TPR_REGION domain-containing protein (ST13P5) in Gallus gallus

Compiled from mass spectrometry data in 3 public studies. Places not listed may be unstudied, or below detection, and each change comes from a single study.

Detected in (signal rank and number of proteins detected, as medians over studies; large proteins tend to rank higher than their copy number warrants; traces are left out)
- chondrogenic micromass culture; #250 of 5900 (1 study)
- breast muscle; #360 of 1300 (1 study)
- embryonic fibroblasts; #780 of 2300 (1 study)

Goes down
- day 15 vs day 1 of chondrogenic culture — chondrogenic micromass cultures from chicken embryonic limb bud chondroprogenitor cells — 1.9x (n=3)
- day 6 vs day 1 of chondrogenic culture — chondrogenic micromass cultures from chicken embryonic limb bud chondroprogenitor cells — 6.8x (n=3)